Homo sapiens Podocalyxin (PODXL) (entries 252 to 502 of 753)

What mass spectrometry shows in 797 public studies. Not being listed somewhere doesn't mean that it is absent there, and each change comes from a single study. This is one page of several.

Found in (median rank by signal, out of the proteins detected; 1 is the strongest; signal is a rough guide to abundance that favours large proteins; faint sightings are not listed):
- substantia nigra | no. 2400 of 5200 (1 study)
- A549 cells (Homo sapiens with Severe acute respiratory syndrome coronavirus 2) | no. 2500 of 6000 (2 studies, 2300 to 2800)
- lung tumor | no. 2700 of 6800 (2 studies, 2600 to 2800)
- Caco-2 cells | no. 2500 of 5700 (4 studies, 560 to 4000)
- hepatic stellate cells | no. 2600 of 6400 (1 study)
- MM.1S cells | no. 2600 of 6100 (6 studies, 1400 to 4100)
- prostate tumor orthograft (Homo sapiens with Mus musculus) | no. 1700 of 2700 (1 study)
- QBI-293 cells | no. 2800 of 7000 (1 study)
- colorectal tumor | no. 3000 of 8000 (2 studies, 2600 to 3300)
- internal thoracic artery endothelial cells | no. 1800 of 3000 (1 study)
- RPTEC/TERT1 cells | no. 2100 of 4000 (1 study)
- craniopharyngioma | no. 2000 of 3600 (1 study)
- differentiated neurons | no. 1900 of 3200 (1 study)
- OV231 cells | no. 2900 of 7200 (1 study)
- HPAF-II cells | no. 2400 of 4900 (1 study)
- HPNE cells | no. 2400 of 4900 (1 study)
- RPE-1 cells | no. 2300 of 4600 (1 study)
- high-grade glioma | no. 2300 of 4600 (1 study)
- right atrium | no. 2500 of 5200 (2 studies, 1900 to 3100)
- cerebral cortex | no. 2600 of 5600 (3 studies, 2400 to 3100)
- HCC1937 cells | no. 2200 of 4100 (1 study)
- H1792 cells | no. 1900 of 2900 (1 study)
- SK-MEL-147 cells | no. 3100 of 8000 (1 study)
- fibroblastic foci | no. 1800 of 2700 (1 study)
- iris | no. 1800 of 2800 (1 study)
- SW48 cells | no. 2000 of 3400 (1 study)
- astrocytes | no. 2200 of 4000 (2 studies, 1100 to 3300)
- skin | no. 2300 of 4400 (2 studies, 2300 to 2400)
- right ventricle myocardium | no. 1800 of 2600 (1 study)
- pancreatic tumor | no. 3200 of 8200 (2 studies, 2700 to 3700)
- nasal epithelium ALI culture (Homo sapiens with Severe acute respiratory syndrome coronavirus 2) | no. 2400 of 4300 (1 study)
- MDA-MB-468 cells | no. 3400 of 8800 (2 studies, 2100 to 4700)
- Kasumi-1 cells | no. 2400 of 4500 (1 study)
- Hs 578T cells | no. 2800 of 5800 (1 study)
- WaGa cells (Homo sapiens with Merkel cell polyomavirus) | no. 2300 of 4000 (1 study)
- breast | no. 3000 of 6600 (2 studies, 2800 to 3200)
- iPSC-derived midbrain dopaminergic neurons | no. 3000 of 6800 (2 studies, 2200 to 3800)
- GSC456 glioblastoma stem cells | no. 3100 of 7000 (1 study)
- A1847 cells | no. 2400 of 4400 (1 study)
- RPMI-8226 cells | no. 2900 of 6200 (2 studies, 2400 to 3300)
- kidney tubules | no. 2600 of 5000 (1 study)
- transplanted colon organoids | no. 3000 of 6700 (1 study)
- A549 cells (Homo sapiens with Influenza A virus) | no. 3100 of 7100 (4 studies, 2500 to 4200)
- iPSC-derived endothelial cells | no. 3000 of 6700 (1 study)
- patient-derived tumoroids | no. 3000 of 6600 (1 study)
- KMS-34 cells | no. 2500 of 4700 (1 study)
- nasal epithelium ALI culture | no. 2400 of 4300 (1 study)
- A431 cells | no. 3300 of 8000 (2 studies, 2900 to 3800)
- 3D bone model | no. 2200 of 3300 (1 study)
- cervical squamous cell carcinoma cells | no. 3000 of 6300 (1 study)
- HFF-1 cells | no. 3200 of 7200 (2 studies, 3000 to 3400)
- luminal progenitor cells | no. 2900 of 5800 (1 study)
- skeletal muscle | no. 2300 of 3600 (4 studies, 1100 to 3000)
- iPSC-derived neural cells | no. 3400 of 8300 (1 study)
- KM12 cells | no. 2800 of 5500 (2 studies, 2300 to 3300)
- TT cells | no. 3400 of 8100 (1 study)
- SEM cells | no. 3400 of 8100 (1 study)
- Flp-In 293 cells | no. 3300 of 7700 (1 study)
- RC-K8 cells | no. 3400 of 7800 (1 study)
- AC16 cells | no. 3100 of 6500 (2 studies, 1800 to 4300)
- A673 cells | no. 3100 of 6300 (1 study)
- IMR-90 cells | no. 3300 of 7500 (1 study)
- pancreatic duct-like organoids | no. 2400 of 3900 (1 study)
- A549 cells (Homo sapiens with Influenza B virus) | no. 2800 of 5300 (1 study)
- SK-HEP-1 cells | no. 2400 of 3600 (1 study)
- PNT1A cells | no. 2900 of 5300 (1 study)
- A549 cells (Homo sapiens with Human adenovirus C serotype 5) | no. 3000 of 5600 (1 study)
- PeTa cells | no. 2400 of 3700 (1 study)
- SKM-1 cells | no. 3100 of 6000 (1 study)
- KYSE-270 cells | no. 3600 of 8300 (1 study)
- VCaP cells | no. 3200 of 6300 (2 studies, 2200 to 4100)
- bladder cancer cell lines | no. 2800 of 4900 (1 study)
- Tig120 fibroblasts | no. 2400 of 3500 (1 study)
- NALM-6 cells | no. 3700 of 8100 (1 study)
- paraganglioma | no. 2400 of 3500 (1 study)
- 293T cells | no. 3500 of 7600 (1 study)
- pancreatic neuroendocrine neoplasm | no. 3400 of 7000 (1 study)
- hippocampus | no. 2600 of 4100 (1 study)
- 293T cells (Homo sapiens with Severe acute respiratory syndrome coronavirus 2) | no. 3600 of 7600 (1 study)
- U937 cells | no. 3100 of 5800 (5 studies, 2400 to 4100)
- breast tumor | no. 3100 of 5800 (2 studies, 3100 to 3200)
- iPSC-derived myoblasts | no. 3100 of 5700 (1 study)
- 1BR3-hTERT cells | no. 3600 of 7400 (1 study)
- SaOS-2 cells | no. 3100 of 5400 (2 studies, 1800 to 4300)
- differentiated neural progenitor cells | no. 3200 of 5900 (1 study)
- ovarian carcinoma | no. 2800 of 4400 (1 study)
- liver | no. 3200 of 5800 (2 studies, 1900 to 4500)
- iPSC-derived neuronal cells | no. 3700 of 7600 (1 study)
- SK-MEL-2 cells | no. 3800 of 8000 (1 study)
- HEK293T cells | no. 3500 of 6400 (20 studies, middle half 2400 to 3800)
- Huh7 cells (Homo sapiens with Severe acute respiratory syndrome coronavirus 2) | no. 3400 of 5900 (2 studies, 2100 to 4700)
- brain | no. 3300 of 5500 (2 studies, 2300 to 4200)
- exocrine pancreas parenchyma | no. 3400 of 5900 (1 study)
- OCI-AML5 cells | no. 3400 of 5900 (1 study)
- MV4-11 cells | no. 4000 of 8100 (2 studies, 3900 to 4100)
- prefrontal cortex | no. 4100 of 8500 (1 study)
- MCF10A cells | no. 3800 of 7300 (4 studies, 2600 to 4600)
- A375R cells | no. 3400 of 5600 (1 study)
- Huh7 xenograft tumor (Homo sapiens with Mus musculus) | no. 3000 of 4400 (1 study)
- NCI-H2030 cells | no. 3600 of 6200 (1 study)
- Huh7 cells | no. 4000 of 7500 (6 studies, 660 to 7200)
- RS4;11 cells | no. 3500 of 5800 (1 study)
- melanoma | no. 3200 of 4800 (1 study)
- microglia | no. 3900 of 7200 (1 study)
- GP2d cells | no. 3600 of 6200 (1 study)
- astrocytes (Homo sapiens with Severe acute respiratory syndrome coronavirus 2) | no. 3500 of 5600 (1 study)
- astrocytes (Homo sapiens with Human immunodeficiency virus 1 with Severe acute respiratory syndrome coronavirus 2) | no. 3500 of 5600 (1 study)
- brain organoids (Homo sapiens with Oropouche virus) | no. 3400 of 5200 (1 study)
- urinary bladder | no. 3200 of 4600 (1 study)
- H441 cells | no. 4200 of 7700 (2 studies, 4100 to 4200)
- A375 cells | no. 3700 of 6100 (10 studies, middle half 2400 to 4200)
- head and neck squamous cell carcinoma tumor | no. 4600 of 9200 (1 study)
- granulosa cells | no. 3600 of 5700 (1 study)
- LNCaP AI cells | no. 3900 of 6700 (1 study)
- A-498 cells | no. 4100 of 7400 (1 study)
- Jurkat cells | no. 4300 of 7900 (4 studies, 3400 to 5700)
- colon cancer cells | no. 3800 of 6100 (1 study)
- pancreatic stroma | no. 3600 of 5300 (1 study)
- U-87 MG cells | no. 4300 of 7900 (2 studies, 3400 to 5200)
- anterior lens capsule | no. 3600 of 5500 (1 study)
- GAMG cells | no. 4300 of 7000 (2 studies, 4100 to 4400)
- NCI-H1568 cells | no. 4300 of 7200 (1 study)
- OE33 cells | no. 3800 of 5500 (1 study)
- sperm | no. 4100 of 6300 (2 studies, 2800 to 5400)
- MCF7 and T47D cells | no. 4500 of 7400 (1 study)
- RKO cells | no. 4500 of 7300 (2 studies, 4400 to 4600)
- SW620 cells | no. 4400 of 6800 (3 studies, 3400 to 4600)
- A549-ACE2 cells (Homo sapiens with Severe acute respiratory syndrome coronavirus 2) | no. 4300 of 6300 (1 study)
- osteosarcoma cells | no. 4600 of 7100 (1 study)
- cultured breast cell line | no. 4600 of 6900 (1 study)
- MEG-01 cells | no. 4700 of 7300 (2 studies, 4600 to 4800)
- A549-ACE2 cells | no. 4400 of 6300 (1 study)
- white matter | no. 4600 of 6900 (1 study)
- LP-1 cells | no. 5300 of 8100 (1 study)
- lentoid bodies | no. 5500 of 8700 (1 study)
- NCI-H929 cells | no. 5500 of 8500 (1 study)
- SK-MEL-28 cells | no. 6900 of 11000 (1 study)

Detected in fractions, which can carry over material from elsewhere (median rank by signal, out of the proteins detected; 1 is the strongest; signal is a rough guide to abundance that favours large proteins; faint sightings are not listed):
- MIA PaCa-2 cells, cell surface | no. 4 of 1300 (1 study)
- glomerulus, cellular fraction | no. 10 of 2300 (1 study)
- PANC-1 cells, cell surface | no. 8 of 1400 (1 study)
- OVCAR-8 cells, cell surface | no. 16 of 1300 (1 study)
- induced pluripotent stem cells, mitochondria-enriched membranes | no. 59 of 3300 (1 study)
- kidney tubulointerstitium, cellular fraction | no. 55 of 2000 (1 study)
- urine, extracellular vesicles | no. 62 of 1300 (10 studies, middle half 28 to 110)
- MDA-MB-231 cells, cell surface | no. 25 of 170 (1 study)
- MM.1S cells, cell surface | no. 110 of 2900 (1 study)
- T128 cells, cell surface | no. 110 of 2800 (1 study)
- Man-13 embryonic stem cells, culture medium | no. 100 of 2300 (1 study)
- colorectal cancer organoids, culture medium | no. 150 of 3700 (1 study)
- RPE1 cells, DNA-protein cross-links | no. 120 of 2200 (1 study)
- iPSC-derived astrocytes, extracellular vesicles (Homo sapiens with JC polyomavirus) | no. 160 of 3600 (1 study)
- BxPC-3 cells, extracellular vesicles | no. 72 of 650 (1 study)
- cerebral cortex, microvessels | no. 250 of 6100 (1 study)
- ARPE-19 cells, extracellular vesicles | no. 140 of 1700 (1 study)
- endothelial cells, extracellular vesicles | no. 110 of 1100 (1 study)
- MRC-5 cells, membranes | no. 180 of 2800 (1 study)
- MDA-MB-231 cells, extracellular vesicles | no. 160 of 1900 (3 studies, 150 to 410)
- kidney organoids, extracellular matrix | no. 210 of 3500 (1 study)
- A549 cells, early endosomes (Homo sapiens with Influenza A virus) | no. 310 of 7400 (1 study)
- myoblasts, membranes | no. 200 of 3000 (1 study)
- blood plasma, perchloric acid-soluble fraction | no. 96 of 660 (1 study)
- ascites, extracellular vesicles | no. 150 of 1600 (2 studies, 140 to 160)
- nasal epithelial cells, mucus | no. 240 of 4000 (1 study)
- PC-3 cells, extracellular vesicles | no. 130 of 1000 (1 study)
- pancreatic cancer cell lines, cell surface | no. 270 of 3600 (1 study)
- SK-N-AS cells, plasma membrane | no. 310 of 4400 (1 study)
- A549 cells, late endosomes (Homo sapiens with Influenza A virus) | no. 400 of 7200 (1 study)
- induced pluripotent stem cells, culture medium | no. 190 of 1600 (1 study)
- endometrial tumor, extracellular vesicles | no. 140 of 900 (1 study)
- BxPC-3 cells, extracellular vesicles (Homo sapiens with Rattus norvegicus) | no. 150 of 960 (1 study)
- myeloma cell lines, cell surface | no. 160 of 850 (1 study)
- ARPE-19 cells, early endosomes | no. 280 of 2600 (1 study)
- PANC-1 cells, extracellular vesicles | no. 280 of 2500 (1 study)
- SUP-B15 cells, cell surface | no. 280 of 2300 (1 study)
- iPSC-derived astrocytes, extracellular vesicles | no. 350 of 3600 (1 study)
- HFFF-TERT fibroblasts, cell surface | no. 250 of 1900 (2 studies, 170 to 330)
- HaCaT cells, cell surface | no. 200 of 1100 (1 study)
- MDA-MB-231 cells, perchloric acid-soluble fraction | no. 150 of 540 (1 study)
- Caco-2 cells, culture medium | no. 300 of 2200 (1 study)
- LS1034 cells, culture medium | no. 520 of 5700 (1 study)
- blood plasma, depleted of abundant proteins | no. 280 of 1600 (5 studies, 79 to 580)
- amniotic fluid, extracellular vesicles | no. 420 of 3400 (3 studies, 400 to 670)
- glioblastoma cells, mitochondria-associated membranes | no. 630 of 7500 (1 study)
- B-ALL cell lines, cell surface | no. 200 of 750 (1 study)
- pancreatic cancer cell lines, culture medium | no. 320 of 1800 (1 study)
- RL95-2 cells, extracellular vesicles | no. 310 of 1400 (1 study)
- SH-SY5Y cells, cell surface | no. 390 of 2300 (1 study)
- bronchial epithelial cells, mucus | no. 520 of 4000 (1 study)
- RS4;11 cells, cell surface | no. 430 of 2600 (1 study)
- 16HBE14o- cells, microvesicles (Homo sapiens with Mycobacteroides abscessus) | no. 580 of 4500 (1 study)
- AMO-1 cells, cell surface | no. 450 of 2600 (3 studies, 400 to 460)
- HAP1 cells, mitochondria | no. 470 of 2700 (1 study)
- MDA-MB-231 cells, nucleus | no. 630 of 4600 (1 study)
- rhabdomyosarcoma cells, membranes | no. 630 of 4500 (1 study)
- MDA-MB-231 cells, membranes | no. 620 of 4300 (1 study)
- plasma cells, cell surface | no. 570 of 3500 (1 study)
- U2OS cells, mitochondrial membranes | no. 590 of 3600 (1 study)
- 16HBE14o- cells, extracellular vesicles | no. 340 of 1200 (1 study)
- RPMI 8226 cells, cell surface | no. 530 of 2900 (2 studies, 480 to 590)
- Expi293F cells, extracellular vesicles | no. 540 of 2900 (1 study)
- 16HBE14o- cells, microvesicles | no. 630 of 3800 (1 study)
- PC-3 cells, membranes | no. 710 of 4600 (1 study)
- NCCIT cells, membranes | no. 610 of 3400 (1 study)
- HF-TERT fibroblasts, cell surface (Homo sapiens with human cytomegalovirus) | no. 440 of 1700 (1 study)
- PNT2 cells, membranes | no. 620 of 3000 (1 study)
- TOM-1 cells, cell surface | no. 540 of 2300 (1 study)
- IMR-5 cells, plasma membrane | no. 760 of 4500 (1 study)
- HEK293 cells, mitochondria | no. 950 of 6900 (3 studies, 800 to 980)
- IMR-90 cells, soluble fraction | no. 960 of 7100 (1 study)
- Ewing sarcoma xenograft tumors, plasma membrane (Homo sapiens with Mus musculus) | no. 500 of 1800 (1 study)
- MCF-7 cells, extracellular vesicles | no. 520 of 2000 (1 study)
- fibroblasts, mitochondria | no. 580 of 2300 (1 study)
- BxPC-3 cells, culture medium | no. 620 of 2600 (1 study)
- SW480 cells, extracellular vesicles | no. 580 of 2000 (1 study)
- BEL-1 cells, cell surface | no. 620 of 2300 (1 study)
- neuroblastoma xenograft, plasma membrane | no. 850 of 4300 (1 study)
- ASC52telo cells, extracellular vesicles | no. 800 of 3700 (1 study)
- L363 cells, cell surface | no. 730 of 3000 (1 study)
- ARPE-19 cells, late endosomes | no. 660 of 2400 (1 study)
- MIA PaCa-2 cells, membranes | no. 650 of 2300 (1 study)
- umbilical vein endothelial cells, mitochondria | no. 780 of 2900 (1 study)
- pancreatic cancer cell lines, nucleus | no. 770 of 2800 (1 study)
- umbilical vein endothelial cells, mitochondria (Homo sapiens with Acinetobacter baumannii) | no. 750 of 2600 (1 study)
- iPSC-derived astrocytes, culture medium | no. 850 of 3100 (1 study)
- HCT116 cells, membranes | no. 1000 of 3800 (1 study)
- SHEP21N cells, membranes | no. 950 of 3200 (1 study)
- Kelly cells, plasma membrane | no. 980 of 3400 (1 study)
- white matter, extracellular vesicles | no. 1000 of 3500 (1 study)
- NLF cells, plasma membrane | no. 1200 of 4300 (1 study)
- NBL-S cells, plasma membrane | no. 1200 of 4800 (1 study)
- hippocampus, RIPA buffer extract | no. 1200 of 4200 (1 study)
- HEK293T cells, REEP5-positive ER membrane vesicles | no. 1100 of 3700 (1 study)
- retina, RIPA buffer extract | no. 1300 of 4600 (1 study)
- IMR-90 cells, insoluble fraction | no. 1600 of 7300 (1 study)
- SH-SY5Y cells, plasma membrane | no. 1400 of 4600 (1 study)
- metastatic melanoma tissue, extracellular vesicles | no. 1600 of 6000 (1 study)

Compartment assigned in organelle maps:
- plasma membrane | MRC-5 cells, fibroblasts, U2OS cells, SGBS preadipocytes, iNeurons, CFBE41o- cells, A549 cells
- Golgi apparatus, including endosome and lysosome (UniProt gives apical cell membrane and cell projection) | HCC827 cells, MCF7 cells

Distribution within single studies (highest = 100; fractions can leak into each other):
- urinary tract cancer cells 100, ovary cancer cell lines 98, endometrium cancer cell lines 96, pancreas cancer cell lines 93, down to haematopoietic and lymphoid cancer cell lines 13
- HCC1937 cells 100, HCC1187 cells 54, MCF7 cells 19, HCC70 cells 17, down to LCC2 cells 14
- MCF7 cells 100, CAL-51 cells 79, SUM149PT cells 76, HCC1143 cells 70, down to HCC1419 cells 25
- HCC1937 cells 100, MDA-MB-231 cells 95, HCC2157 cells 40, MDA-MB-468 cells 37, down to MDA-MB-453 cells 19
- induced pluripotent stem cells 100, neural progenitor cells 19, cortical neurons 7
- liver sinusoidal endothelial cells 100, hepatic stellate cells 32, Kupffer cells 12
- induced pluripotent stem cells 100, embryoid bodies 54, foreskin fibroblasts 18
- induced pluripotent stem cells 100, HT-29 cells 17, RKO cells 7
- embryonic stem cells 100, embryoid bodies 53, foreskin fibroblasts 26
- embryonic stem cells 100, embryoid bodies 82, foreskin fibroblasts 30
- SUP-B15 cells cell surface 100, RS4;11 cells cell surface 45, TOM-1 cells cell surface 45, BEL-1 cells cell surface 26, down to EBV B lymphoblastoid cells cell surface 1
- SKM-1 cells 100, OCI-AML5 cells 73, RS4;11 cells 69, U-937 cells 66, down to KG-1 cells 21
- RPMI-7951 cells 100, A375 cells 20, SH-4 cells 8, SK-MEL-3 cells 7, down to SK-MEL-1 cells 1